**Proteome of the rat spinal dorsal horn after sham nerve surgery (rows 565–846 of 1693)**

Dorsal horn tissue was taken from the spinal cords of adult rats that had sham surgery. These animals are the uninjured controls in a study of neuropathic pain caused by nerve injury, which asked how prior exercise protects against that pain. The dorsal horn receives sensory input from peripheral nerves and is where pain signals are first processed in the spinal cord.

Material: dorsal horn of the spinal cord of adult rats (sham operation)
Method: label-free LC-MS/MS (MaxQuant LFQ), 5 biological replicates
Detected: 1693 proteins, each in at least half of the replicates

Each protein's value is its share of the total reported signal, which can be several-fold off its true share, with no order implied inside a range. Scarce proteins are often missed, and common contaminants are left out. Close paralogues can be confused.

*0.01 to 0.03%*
6430548M08Rikl (RIKEN cDNA 6430548M08 gene like)
Acaa2 (3-ketoacyl-CoA thiolase, mitochondrial)
Acp1 (Low molecular weight phosphotyrosine protein phosphatase)
Acsf2 (Medium-chain acyl-CoA ligase ACSF2, mitochondrial)
Actn4 (Alpha-actinin-4)
Actr1a (Alpha-centractin)
Actr2 (Actin-related protein 2)
Actr3 (Actin-related protein 3)
Add2 (Beta-adducin)
Add3 (Gamma-adducin)
Aifm1 (Apoptosis-inducing factor 1, mitochondrial)
Akap12 (A-kinase anchor protein 12)
Alcam (CD166 antigen)
Aldh1b1 (Aldehyde dehydrogenase X, mitochondrial)
Aldh6a1 (Methylmalonate-semialdehyde/malonate-semialdehyde dehydrogenase [acylating], mitochondrial)
Aldh7a1 (Alpha-aminoadipic semialdehyde dehydrogenase)
Aldh9a1 (4-trimethylaminobutyraldehyde dehydrogenase)
Alg2 (Alpha-1,3/1,6-mannosyltransferase ALG2)
Anxa2 (Annexin A2)
Anxa3 (Annexin A3)
Ap1m1 (AP-1 complex subunit mu-1)
Ap2s1 (AP-2 complex subunit sigma)
Ap3d1 (AP-3 complex subunit delta-1)
Apoe (Apolipoprotein E)
Apoo (MICOS complex subunit)
Aprt (Adenine phosphoribosyltransferase)
Arl8a (ADP-ribosylation factor like GTPase 8A)
Arpc1a (Actin-related protein 2/3 complex subunit 1A)
Asah1 (Acid ceramidase)
Asrgl1 (Isoaspartyl peptidase/L-asparaginase)
Atic (Bifunctional purine biosynthesis protein ATIC)
Atp1b3 (Sodium/potassium-transporting ATPase subunit beta-3)
Atp5f1e (ATP synthase F(1) complex subunit epsilon, mitochondrial)
Atp5mk (ATP synthase F(0) complex subunit k, mitochondrial)
Atp6v1d (V-type proton ATPase subunit D)
Atp6v1f (V-type proton ATPase subunit F)
Blvrb
Bsg (Basigin)
Cadm4 (Cell adhesion molecule 4)
Camk2d (Calcium/calmodulin-dependent protein kinase type II subunit delta)
Capns1 (Calpain small subunit 1)
Capzb (F-actin-capping protein subunit beta)
Cbr1
Cdh13 (Cadherin-13)
Cds2 (Phosphatidate cytidylyltransferase 2)
Chchd6 (MICOS complex subunit Mic25)
Chmp4b (Charged multivesicular body protein 4B)
Cltb (Clathrin light chain B)
Cmpk1 (UMP-CMP kinase)
Cnrip1 (CB1 cannabinoid receptor-interacting protein 1)
Cntn2 (Contactin-2)
Cntnap1 (Contactin-associated protein 1)
Copb2 (Coatomer subunit beta')
Cops3 (COP9 signalosome complex subunit 3)
Cpne6 (Copine-6)
Cse1l (Exportin-2)
Cst3 (Cystatin-C)
Cstb (Cystatin-B)
Ctnnb1 (Catenin beta-1)
Ctsb (Cathepsin B)
Cyb5b (Cytochrome b5 type B)
Cyb5r3 (NADH-cytochrome b5 reductase 3)
Cyrib (Fam49b protein)
Dbn1 (Drebrin)
Ddah1 (N(G),N(G)-dimethylarginine dimethylaminohydrolase 1)
Ddx1 (ATP-dependent RNA helicase DDX1)
DDX3Y
Dlg4 (Disks large homolog 4)
Dmxl2 (Dmx-like 2)
Dnaja1 (DnaJ homolog subfamily A member 1)
Dnajc5 (DnaJ homolog subfamily C member 5)
Dnajc6 (Auxilin)
Dnm3 (Dynamin-3)
Dnpep (Aspartyl aminopeptidase)
Dync1li2 (Cytoplasmic dynein 1 light intermediate chain 2)
Dynll1 (Dynein light chain 1, cytoplasmic)
Eci1 (Enoyl-CoA delta isomerase 1, mitochondrial)
Ehd3 (EH domain-containing protein 3)
Elob (Elongin-B)
Epdr1 (Mammalian ependymin-related protein 1)
Erp29 (Endoplasmic reticulum resident protein 29)
Erp44
Etfb (Electron transfer flavoprotein subunit beta)
Flot1 (Flotillin-1)
Flot2 (Flotillin-2)
Ganab (Glucosidase II alpha subunit)
Gap43 (Neuromodulin)
Gcsh (Glycine cleavage system H protein, mitochondrial)
Gdap1 (Ganglioside-induced differentiation-associated protein 1)
Ggt7 (Glutathione hydrolase 7)
Glod4 (Glyoxalase domain-containing protein 4)
Glrx3 (Glutaredoxin-3)
Gmfb (Glia maturation factor beta)
Gnai1 (Guanine nucleotide-binding protein G(i) subunit alpha-1)
Gnas (Guanine nucleotide-binding protein G(s) subunit alpha isoforms short)
Gnb5 (Guanine nucleotide-binding protein subunit beta-5)
Gpx1 (Glutathione peroxidase 1)
Grpel1 (GrpE protein homolog 1, mitochondrial)
Gsn (Gelsolin)
Gstm5 (Glutathione S-transferase Mu 5)
Hagh (Hydroxyacylglutathione hydrolase, mitochondrial)
Hebp2 (Heme-binding protein 2)
Hint2 (Histidine triad nucleotide binding protein 2)
Hnrnpa1 (Heterogeneous nuclear ribonucleoprotein A1)
Hnrnph1 (Heterogeneous nuclear ribonucleoprotein H)
Hnrnpl (Heterogeneous nuclear ribonucleoprotein L)
Hnrnpu (Heterogeneous nuclear ribonucleoprotein U)
Hpcal1 (Hippocalcin-like protein 1)
Hras (GTPase HRas)
Hsdl2 (Hydroxysteroid dehydrogenase-like protein 2)
Hspa4l (Heat shock 70 kDa protein 4L)
Htt (Huntingtin)
Idh1 (Isocitrate dehydrogenase [NADP] cytoplasmic)
Impa1 (Inositol monophosphatase 1)
Isoc1 (Isochorismatase domain-containing protein 1)
Ivd (Isovaleryl-CoA dehydrogenase, mitochondrial)
Kif5b (Kinesin-1 heavy chain)
Kif5c (Kinesin heavy chain isoform 5C)
Lamp5 (Lysosome-associated membrane glycoprotein 5)
Lancl1 (Glutathione S-transferase LANCL1)
Lin7c (Protein lin-7 homolog C)
Lmna (Prelamin-A/C)
Lxn (Latexin)
Lypla2 (Acyl-protein thioesterase 2)
Maoa (Amine oxidase [flavin-containing] A)
Map1lc3a (Microtubule-associated protein 1 light chain 3 alpha)
Mapk3 (Mitogen-activated protein kinase 3)
Mpc2 (Mitochondrial pyruvate carrier 2)
Mrps36
Msn (Moesin)
Mt-nd5 (NADH-ubiquinone oxidoreductase chain 5)
Myh9 (Myosin-9)
Nap1l1 (Nucleosome assembly protein 1-like 1)
Nap1l4 (Nucleosome assembly protein 1-like 4)
Napa (Alpha-soluble NSF attachment protein)
Napg (Gamma-soluble NSF attachment protein)
Nars1 (Asparagine--tRNA ligase, cytoplasmic)
Nckipsd (NCK interacting protein with SH3 domain)
Ndrg1 (Protein NDRG1)
Ndufa11 (NADH dehydrogenase [ubiquinone] 1 alpha subcomplex subunit 11)
Ndufa6 (NADH dehydrogenase [ubiquinone] 1 alpha subcomplex subunit 6)
Ndufb1 (NADH dehydrogenase [ubiquinone] 1 beta subcomplex subunit 1)
Ndufb3l1 (NADH dehydrogenase [ubiquinone] 1 beta subcomplex subunit 3)
Ndufb5 (NADH dehydrogenase [ubiquinone] 1 beta subcomplex subunit 5, mitochondrial)
Ndufc2 (NADH dehydrogenase [ubiquinone] 1 subunit C2)
Ndufv3 (MIPP65)
Nfs1 (Cysteine desulfurase)
Nnt (NAD(P) transhydrogenase, mitochondrial)
Nova1 (RNA-binding protein Nova-1)
Nrcam (Neuronal cell adhesion molecule)
Nsfl1c (NSFL1 cofactor p47)
Nucb1 (Nucleobindin-1)
Nutf2 (Nuclear transport factor 2)
P4hb (Protein disulfide-isomerase)
Pacs1 (Phosphofurin acidic cluster sorting protein 1)
Padi2 (Protein-arginine deiminase type-2)
Pafah1b1 (Platelet-activating factor acetylhydrolase IB subunit alpha)
Pak1 (Serine/threonine-protein kinase PAK 1)
Palm (Paralemmin-1)
Pcp4 (Calmodulin regulator protein PCP4)
Pdcd6ip (Programmed cell death 6-interacting protein)
Pdhx (Dihydrolipoamide acetyltransferase component of pyruvate dehydrogenase complex)
Pdia6 (Protein disulfide-isomerase A6)
Pfdn5 (Prefoldin subunit 5)
Pgd (6-phosphogluconate dehydrogenase, decarboxylating)
Pgp (Glycerol-3-phosphate phosphatase)
Phyhipl (Phytanoyl-CoA hydroxylase-interacting protein-like)
Pitpna (Phosphatidylinositol transfer protein alpha isoform)
Plpbp (Pyridoxal phosphate homeostasis protein)
Pls3 (Plastin-3)
Ppp1r7 (Protein phosphatase 1 regulatory subunit 7)
Ppp2r4 (Serine/threonine-protein phosphatase 2A activator)
Prkacb/Prkaca (cAMP-dependent protein kinase catalytic subunit beta)
Prnp (Major prion protein)
Prxl2a (Peroxiredoxin-like 2A)
Psma1 (Proteasome subunit alpha type-1)
Psma4 (Proteasome subunit alpha type-4)
Psma5 (Proteasome subunit alpha type-5)
Psma6 (Proteasome subunit alpha type-6)
Psmb1 (Proteasome subunit beta type-1)
Psmb4 (Proteasome subunit beta type-4)
Psmc5 (26S proteasome regulatory subunit 8)
Psmd11 (26S proteasome non-ATPase regulatory subunit 11)
Psmd9 (26S proteasome non-ATPase regulatory subunit 9)
Ptges3 (Prostaglandin E synthase 3)
Ptpn11 (Tyrosine-protein phosphatase non-receptor type 11)
Ptprz1 (Receptor-type tyrosine-protein phosphatase zeta)
Ranbp1 (RAN binding protein 1)
Rap1gds1 (Rap1 GTPase-GDP dissociation stimulator 1)
Rcn2 (Reticulocalbin-2)
Rhob (Rho-related GTP-binding protein RhoB)
Rpl11 (Large ribosomal subunit protein uL5)
Rpl12 (Large ribosomal subunit protein uL11)
Rpl13 (Large ribosomal subunit protein eL13)
Rpl22 (Large ribosomal subunit protein eL22)
Rpl23 (Large ribosomal subunit protein uL14)
Rpl23a (Large ribosomal subunit protein uL23)
Rpl3 (Large ribosomal subunit protein uL3)
Rpl30 (Large ribosomal subunit protein eL30)
Rpl31 (Large ribosomal subunit protein eL31)
Rps12 (Small ribosomal subunit protein eS12)
Rps17 (Small ribosomal subunit protein eS17)
Rps2 (Small ribosomal subunit protein uS5)
Rps3 (Small ribosomal subunit protein uS3)
Rtcb (RNA-splicing ligase RtcB homolog)
S100a13
S100a16
Sccpdh (Saccharopine dehydrogenase-like oxidoreductase)
Sdhc (Succinate dehydrogenase cytochrome b560 subunit, mitochondrial)
Sec22b (Vesicle-trafficking protein SEC22b)
Septin4 (Septin-4)
Septin6 (Septin)
Septin9 (Septin-9)
Sfpq (Splicing factor proline/glutamine rich (Polypyrimidine tract binding protein associated))
Sfxn1 (Sideroflexin-1)
Sfxn5 (Sideroflexin-5)
Slc27a1 (Long-chain fatty acid transport protein 1)
Slc2a1 (Solute carrier family 2, facilitated glucose transporter member 1)
Slc32a1 (Vesicular inhibitory amino acid transporter)
Slc6a9 (Sodium- and chloride-dependent glycine transporter 1)
Snca (Alpha-synuclein)
Sptbn2 (Spectrin beta chain, non-erythrocytic 2)
Srsf7 (RCG61762, isoform CRA_a)
Stmn1 (Stathmin)
Susd2 (Sushi domain containing 2)
Sv2a (Synaptic vesicle glycoprotein 2A)
Syncrip (Heterogeneous nuclear ribonucleoprotein Q)
Syngr1 (Synaptogyrin-1)
Synj1 (Synaptojanin-1)
Syt1 (Synaptotagmin-1)
Taldo1 (Transaldolase)
Tardbp
Tceal6 (Transcription elongation factor A like 3)
Timm10 (Mitochondrial import inner membrane translocase subunit Tim10)
Timm13 (Mitochondrial import inner membrane translocase subunit Tim13)
Timm8a (Mitochondrial import inner membrane translocase subunit Tim8 A)
Timm9 (Mitochondrial import inner membrane translocase subunit Tim9)
Tmsb10 (Thymosin beta-10)
Tpd52 (Prostate leucine zipper variant 2)
Tpm1 (Tropomyosin alpha-1 chain)
Trap1 (Heat shock protein 75 kDa, mitochondrial)
Trim2 (Tripartite motif-containing protein 2)
Tspan2 (Tetraspanin-2)
Txnl1 (Thioredoxin-like protein 1)
Ube2o (Ubiquitin-conjugating enzyme E2O)
Ube2v1 (Ubiquitin conjugating enzyme E2 V1)
Ube2v2 (Ubiquitin-conjugating enzyme E2 variant 2)
Ubqln1 (Ubiquilin-1)
Ugp2 (UTP--glucose-1-phosphate uridylyltransferase)
Uqcrq (Cytochrome b-c1 complex subunit 8)
Vcan (Versican core protein)
Vim (Vimentin)
Vps29 (Vacuolar protein sorting-associated protein 29)
Vps35 (Vacuolar protein sorting-associated protein 35)
Wdr1 (WD repeat-containing protein 1)
Wdr37 (WD repeat-containing protein 37)

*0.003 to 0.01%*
Aak1 (AP2-associated protein kinase 1)
Acot9 (Acyl-CoA thioesterase 9)
Blvra (Biliverdin reductase A)
Cadm2 (Cell adhesion molecule 2)
Coro1a (Coronin-1A)
Dbnl (Drebrin-like protein)
Dpysl4 (Dihydropyrimidinase-related protein 4)
Dync1li1 (Cytoplasmic dynein 1 light intermediate chain 1)
Endod1 (Endonuclease domain containing 1)
Enoph1 (Enolase-phosphatase E1)
Fah (Fumarylacetoacetase)
G6pdx (Glucose-6-phosphate 1-dehydrogenase)
Hmgcs1 (Hydroxymethylglutaryl-CoA synthase, cytoplasmic)
Kif21a (Kinesin-like protein)
LOC102554591
Ndrg3 (Protein NDRG3)
Ndufb11 (NADH dehydrogenase [ubiquinone] 1 beta subcomplex subunit 11, mitochondrial)
Oxr1 (Oxidation resistance protein 1)
Pabpc1 (Polyadenylate-binding protein 1)
Psmc3 (26S proteasome regulatory subunit 6A)
Rpl10 (Large ribosomal subunit protein uL16)
Rps18 (Small ribosomal subunit protein uS13)
Rps24 (Small ribosomal subunit protein eS24)
Rufy3 (Protein RUFY3)
Serpinb6
Slc25a18 (Mitochondrial glutamate carrier 2)